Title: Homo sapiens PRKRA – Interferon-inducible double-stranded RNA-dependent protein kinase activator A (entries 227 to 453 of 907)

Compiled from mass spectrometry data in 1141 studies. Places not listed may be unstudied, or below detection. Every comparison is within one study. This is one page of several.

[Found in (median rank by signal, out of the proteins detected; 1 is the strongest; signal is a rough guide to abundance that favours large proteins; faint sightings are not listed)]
ERα-CALUX cells; rank 1700 of 4700 (1 study)
glioblastoma cells; rank 1700 of 5000 (6 studies, 1200 to 2400)
HD-MB03 cells; rank 1600 of 4300 (2 studies)
pancreatic islets; rank 1700 of 4700 (3 studies, 1300 to 2300)
coronary artery endothelial cells; rank 1700 of 4800 (2 studies, 1300 to 2100)
dorsolateral prefrontal cortex; rank 1300 of 2800 (1 study)
embryonic stem cells; rank 2100 of 7100 (6 studies, 1100 to 2700)
VCaP cells; rank 2000 of 6300 (2 studies, 1400 to 2500)
left atrium; rank 1800 of 5300 (1 study)
EGI-1 cells; rank 1900 of 5800 (1 study)
NB4 cells; rank 1700 of 4900 (2 studies, 1400 to 2100)
MCF7 and T47D cells; rank 2100 of 7400 (1 study)
sensorimotor cortex; rank 1400 of 3200 (1 study)
KCNR cells; rank 2300 of 8700 (1 study)
induced hepatocytes; rank 1900 of 5900 (1 study)
KG-1 cells; rank 1900 of 6000 (1 study)
bronchial epithelial cells (Homo sapiens with Severe acute respiratory syndrome-related coronavirus); rank 1800 of 5400 (1 study)
SK-MEL-147 cells; rank 2200 of 8000 (1 study)
PC-3 cells; rank 2000 of 6400 (9 studies, middle half 1800 to 2400)
head and neck squamous cell carcinoma tumor; rank 2400 of 9200 (1 study)
pancreatic tumor epithelium; rank 1400 of 3200 (1 study)
Calu-3 cells; rank 2200 of 7400 (2 studies, 1900 to 2400)
H9 embryonic stem cells; rank 1700 of 4600 (1 study)
JHOC-5 cells; rank 2100 of 6900 (2 studies, 1500 to 2700)
pancreatic tumor; rank 1800 of 5100 (4 studies, 1300 to 3200)
HPAC cells; rank 2000 of 6100 (1 study)
SW480 and SW620 cells; rank 1500 of 3700 (1 study)
K562 cells; rank 2000 of 6100 (21 studies, middle half 1600 to 2500)
HAP1 cells; rank 2200 of 7100 (10 studies, middle half 2000 to 2400)
A549-ACE2 cells; rank 1900 of 5700 (3 studies, 1900 to 2400)
HFF-1 cells; rank 1800 of 4700 (4 studies, 1600 to 2100)
bronchial epithelial cells (Homo sapiens with Severe acute respiratory syndrome coronavirus 2); rank 1900 of 5400 (1 study)
giant cell tumor of bone cells; rank 2200 of 7000 (1 study)
white matter; rank 1800 of 4700 (2 studies)
SK-N-SH cells (Homo sapiens with West Nile virus); rank 1500 of 3200 (1 study)
CD4+ T cells; rank 2300 of 7700 (3 studies, 1400 to 2900)
stratum corneum; rank 1500 of 3500 (1 study)
HPB-ALL cells; rank 1500 of 3200 (1 study)
temporal cortex; rank 1800 of 4800 (2 studies)
lung tumor; rank 1800 of 4700 (5 studies, 1200 to 2500)
AMO-1 cells; rank 1600 of 3900 (2 studies, 1100 to 2100)
iPSC-derived neural stem cells; rank 1000 of 1500 (1 study)
SW620 cells; rank 2100 of 6700 (4 studies, 1800 to 2200)
CaOV3 cells; rank 1800 of 5000 (1 study)
skeletal muscle myotubes; rank 1500 of 3400 (2 studies, 1400 to 1600)
Caco-2 cells (Homo sapiens with Severe acute respiratory syndrome coronavirus 2); rank 1800 of 5100 (4 studies, 1200 to 2700)
skin fibroblasts; rank 1700 of 4100 (7 studies, 1200 to 1900)
iPSC-derived cardioids; rank 1800 of 4600 (1 study)
RH36 cells; rank 1700 of 4300 (1 study)
ovarian carcinoma; rank 1700 of 4400 (1 study)
parietal cortex; rank 1600 of 3700 (1 study)
HT-29 cells; rank 2200 of 7100 (6 studies, 1500 to 2600)
A549 cells (Homo sapiens with Influenza B virus); rank 1900 of 5300 (1 study)
SK-N-SH cells; rank 1500 of 3300 (1 study)
NCI-H838 cells; rank 1500 of 3100 (1 study)
MOLT-16 cells; rank 1500 of 3400 (1 study)
Ramos cells; rank 1800 of 4500 (5 studies, 1300 to 1900)
colon cancer cells; rank 2100 of 6100 (1 study)
colorectal tumor; rank 1700 of 4000 (5 studies, 1400 to 4300)
gastric cancer cell lines; rank 2300 of 7500 (1 study)
T24 cells; rank 2300 of 7700 (2 studies, 2100 to 2600)
NCI-H1975 cells; rank 2000 of 5500 (2 studies, 1800 to 2200)
HMEC-1 cells; rank 1500 of 3300 (1 study)
olfactory bulb; rank 1400 of 2700 (1 study)
skull bone marrow; rank 1800 of 4300 (1 study)
CD8+ T cells; rank 1400 of 2600 (1 study)
lymphoblastoid cells; rank 1600 of 3600 (2 studies, 1400 to 1800)
anterior lens capsule; rank 2000 of 5500 (1 study)
cerebellum; rank 1600 of 3700 (5 studies, 930 to 2500)
U937 cells; rank 2000 of 5400 (6 studies, 1600 to 3000)
right atrium; rank 1900 of 5200 (2 studies, 1900 to 2000)
C-28/I2 cells; rank 1700 of 3800 (1 study)
MFM223 and MDA-MB-231 cells; rank 2200 of 6900 (1 study)
BJ-5ta cells; rank 2100 of 6400 (1 study)
pancreatic stroma; rank 2000 of 5300 (1 study)
KURAMOCHI cells; rank 1900 of 5100 (1 study)
ventricular zone; rank 1400 of 2600 (1 study)
U1 cells (Homo sapiens with Human immunodeficiency virus 1); rank 2200 of 6400 (1 study)
RPE1 cells; rank 1700 of 3800 (4 studies, 1400 to 2400)
LPS141 cells; rank 2200 of 6600 (1 study)
U2OS cells; rank 1900 of 5000 (19 studies, middle half 1600 to 2200)
SNU-C5 cells (Homo sapiens with Escherichia coli); rank 2600 of 9100 (1 study)
kidney tubular epithelial cells; rank 2600 of 9200 (1 study)
HBEC3-KT cells; rank 1900 of 4600 (1 study)
Hs 578T cells; rank 2000 of 5600 (2 studies, 2000 to 2100)
skeletal muscle; rank 1500 of 3000 (9 studies, middle half 1200 to 1700)
temporal lobe; rank 1700 of 3800 (1 study)
LNCaP AI cells; rank 2200 of 6700 (1 study)
OV81.2 cells; rank 2300 of 7200 (1 study)
endothelial cells; rank 1800 of 4300 (1 study)
lung; rank 1700 of 4000 (8 studies, middle half 1500 to 2000)
keratinocytes; rank 1800 of 4200 (4 studies, 1400 to 3100)
breast tumor; rank 1800 of 4100 (7 studies, 1100 to 2300)
MCF10A cells; rank 2100 of 5600 (9 studies, middle half 1800 to 3100)
pheochromocytoma cells; rank 1700 of 3600 (1 study)
teratoma; rank 1600 of 3400 (1 study)
nasal epithelium ALI culture; rank 1800 of 4300 (1 study)
olfactory neuroepithelial cells; rank 1500 of 2900 (1 study)
ML-2 cells; rank 2100 of 5800 (1 study)
trophectoderm-like cells; rank 2600 of 8600 (1 study)
Huh7 cells; rank 2400 of 7300 (10 studies, middle half 1400 to 2700)
SW48 cells; rank 1600 of 3400 (1 study)
A549-ACE2 cells (Homo sapiens with Severe acute respiratory syndrome-related coronavirus); rank 2100 of 5700 (1 study)
A549 cells; rank 2200 of 6300 (24 studies, middle half 1700 to 2500)
middle temporal gyrus; rank 1600 of 3200 (1 study)
Caki-2 cells; rank 1600 of 3300 (1 study)
SNU-387 cells; rank 2200 of 6300 (2 studies, 1300 to 3100)
amnion; rank 1300 of 2100 (1 study)
fibroblasts; rank 2300 of 6800 (5 studies, 2000 to 4900)
jejunal enteroids; rank 2300 of 6700 (1 study)
A549-ACE2 cells (Homo sapiens with Severe acute respiratory syndrome coronavirus 2); rank 2100 of 5700 (3 studies, 1900 to 2500)
MV4-11 cells; rank 2300 of 6700 (5 studies, 1400 to 2500)
Caco-2 cells; rank 1900 of 4500 (5 studies, 1400 to 3400)
esophagus; rank 2200 of 5900 (2 studies, 2100 to 2200)
nasal epithelium ALI culture (Homo sapiens with Severe acute respiratory syndrome coronavirus 2); rank 1800 of 4300 (1 study)
A549 cells (Homo sapiens with Influenza A virus); rank 2400 of 7100 (4 studies, 1900 to 3600)
heart; rank 1900 of 4300 (2 studies, 1700 to 2000)
type 1 skeletal muscle fibers; rank 1200 of 1900 (1 study)
IMR-32 cells; rank 1600 of 3200 (1 study)
coronary artery smooth muscle cells; rank 1700 of 3600 (2 studies)
adipose-derived stem cells; rank 1600 of 3100 (1 study)
HL-60 cells; rank 2100 of 5500 (4 studies, 1200 to 3000)
RKO cells; rank 2100 of 5600 (8 studies, middle half 2000 to 2400)
MKL-1 cells (Homo sapiens with Merkel cell polyomavirus); rank 1800 of 3900 (1 study)
femoral artery; rank 1700 of 3600 (1 study)
oocytes; rank 1200 of 1900 (1 study)
SD-1 cells; rank 2100 of 5700 (1 study)
PEO1 cells; rank 2200 of 6300 (1 study)
urinary bladder; rank 1900 of 4600 (1 study)
HFF-1 cells (Homo sapiens with Monkeypox virus); rank 1600 of 3000 (1 study)
NCI-H1650 cells; rank 1600 of 3300 (1 study)
SKOV3-IP1 cells; rank 2300 of 6300 (1 study)
brain microvascular endothelial cells; rank 2000 of 4900 (5 studies, 1500 to 2600)
HaCaT cells; rank 2400 of 7100 (4 studies, 2100 to 3200)
patient-derived glioblastoma cells; rank 1800 of 4100 (1 study)
293T cells (Homo sapiens with Severe acute respiratory syndrome coronavirus 2); rank 2500 of 7600 (1 study)
colon; rank 1900 of 4400 (6 studies, 1500 to 2800)
HPAF-II cells; rank 1800 of 3800 (2 studies)
peripheral blood leukemia cells; rank 2200 of 5600 (3 studies, 2000 to 2500)
RPMI-8226 cells; rank 2000 of 4900 (3 studies, 65 to 2800)
T-REx-293 cells; rank 2400 of 7100 (2 studies, 2200 to 2600)
ChiPS4 cells; rank 1800 of 3900 (1 study)
HK-2 cells (Homo sapiens with Severe acute respiratory syndrome coronavirus 2); rank 1900 of 4300 (1 study)
peripheral blood AML blasts; rank 2100 of 5500 (1 study)
SNU-C5 cells; rank 2600 of 8000 (1 study)
regulatory T cells; rank 1600 of 3100 (1 study)
SKM-1 cells; rank 2200 of 6000 (1 study)
cardiac organoids; rank 2100 of 5200 (2 studies, 2000 to 2100)
TIG-3 cells; rank 2400 of 6700 (1 study)
SCC13 cells; rank 1900 of 4400 (1 study)
T-ALL cells; rank 2500 of 7500 (1 study)
ACHN cells; rank 1700 of 3400 (1 study)
HFFF2 cells; rank 2400 of 6700 (1 study)
pancreatic duct-like organoids; rank 2100 of 5200 (2 studies, 2000 to 2200)
H1299 cells; rank 2500 of 7300 (3 studies, 2100 to 3800)
Burkitt lymphoma tumor; rank 2000 of 4900 (1 study)
epithelial cells; rank 1600 of 2900 (1 study)
cytotrophoblast progenitor cells; rank 1600 of 2900 (1 study)
NLF cells; rank 1700 of 3600 (1 study)
MD55A3 cells; rank 2500 of 7700 (1 study)
conventional CD4+ T cells; rank 1600 of 3000 (1 study)
CD4+CCR6+ T cells; rank 2100 of 5000 (1 study)
endothelial colony forming cells; rank 2700 of 8300 (1 study)
BLM cells; rank 2600 of 7700 (1 study)
podocytes; rank 1600 of 2900 (1 study)
ARPE-19 cells; rank 2400 of 6600 (2 studies, 2300 to 2500)
A431 cells; rank 2600 of 7900 (3 studies, 2300 to 2800)
MOLT-4 cells; rank 2200 of 5600 (2 studies, 1500 to 2800)
kidney tubulointerstitium; rank 2400 of 6800 (1 study)
foreskin fibroblasts; rank 1600 of 3000 (3 studies, 1200 to 2000)
subcutaneous adipose tissue; rank 2000 of 4800 (2 studies, 1000 to 3100)
Mast97 cells; rank 2700 of 8700 (1 study)
NCI-H292 cells; rank 2300 of 6000 (1 study)
pancreatic neuroendocrine neoplasm; rank 2500 of 7000 (1 study)
OVCAR-3 cells; rank 2700 of 8700 (2 studies, 2500 to 3000)
Tig120 fibroblasts; rank 1700 of 3500 (1 study)
A549 cells (Homo sapiens with Human adenovirus C serotype 5); rank 2200 of 5600 (1 study)
left ventricle; rank 2100 of 5000 (5 studies, 1600 to 2400)
skin; rank 1800 of 3600 (8 studies, middle half 1300 to 2100)
JeKo-1 cells; rank 2200 of 5500 (1 study)
alveolar type 2 epithelial cells; rank 1500 of 2600 (1 study)
glioblastoma stem cells; rank 1700 of 3400 (1 study)
PL45 cells; rank 1500 of 2500 (1 study)
HEK293T cells; rank 2200 of 5600 (40 studies, middle half 1900 to 2600)
HSB-2 cells; rank 1700 of 3300 (1 study)
kidney; rank 1900 of 3900 (5 studies, 1400 to 3900)
dermal fibroblasts; rank 2200 of 5700 (8 studies, middle half 2000 to 3200)
fibroblasts (Homo sapiens with Human betaherpesvirus 5); rank 2500 of 6900 (1 study)
Huh7 cells (Homo sapiens with SARS coronavirus); rank 2400 of 6500 (1 study)
HepaRG cells; rank 1400 of 2200 (3 studies, 1300 to 1600)
Ewing sarcoma xenograft tumors (Homo sapiens with Mus musculus); rank 2200 of 5600 (1 study)
HCT116 cells; rank 2300 of 5700 (28 studies, middle half 2000 to 3100)
germinal vesicle oocytes; rank 2300 of 6000 (1 study)
CD34+ bone marrow cells; rank 1900 of 4100 (1 study)
U251 cells; rank 2400 of 6600 (2 studies, 2200 to 2700)
VM-Cub-1 cells; rank 1500 of 2400 (1 study)
HCT-15 cells; rank 2300 of 5900 (2 studies, 1800 to 2800)
thoracic aorta; rank 2500 of 6800 (1 study)
dermal lymphatic endothelial cells; rank 2000 of 4600 (1 study)
hepatic stellate cells; rank 2400 of 6400 (1 study)
SET-2 cells; rank 2300 of 5900 (1 study)
OCI-AML2 cells; rank 2200 of 5200 (2 studies, 1800 to 2600)
OECM-1 cells; rank 2500 of 6700 (1 study)
MCF-7 cells; rank 2100 of 4600 (30 studies, middle half 1700 to 2200)
bronchial epithelial cells; rank 2000 of 4600 (2 studies, 1900 to 2200)
P12-ICHIKAWA cells; rank 1800 of 3300 (1 study)
THP-1 macrophages; rank 2300 of 5500 (7 studies, 1800 to 3300)
differentiated neural progenitor cells; rank 2300 of 5900 (1 study)
MM6 cells; rank 2300 of 5900 (1 study)
CD3+ T cells; rank 1700 of 3100 (1 study)
CD8+ CAR-T cells; rank 2400 of 6400 (1 study)
HT-1080 cells; rank 2200 of 5000 (5 studies, 1300 to 3700)
liver endothelial cells; rank 2800 of 8400 (1 study)
colon submucosa/wall; rank 1700 of 3000 (1 study)
hepatic progenitor cells; rank 1800 of 3400 (1 study)
lung endothelial cells; rank 2800 of 8500 (1 study)
bone marrow leukemic blasts; rank 1400 of 2200 (1 study)
KARPAS-45 cells; rank 1800 of 3400 (1 study)
RPTEC/TERT1 cells; rank 1800 of 3300 (2 studies)
myocardium; rank 2400 of 6000 (1 study)
OCI-AML5 cells; rank 2400 of 5900 (1 study)
HPNE cells; rank 2200 of 4900 (1 study)
H1944 cells; rank 1600 of 2700 (1 study)
HUVEC-CS cells; rank 2400 of 5900 (1 study)
MDA-MB-415 cells; rank 2000 of 4000 (1 study)
UPMM3 cells; rank 1800 of 3200 (1 study)
amniotic fluid cells; rank 1600 of 2700 (1 study)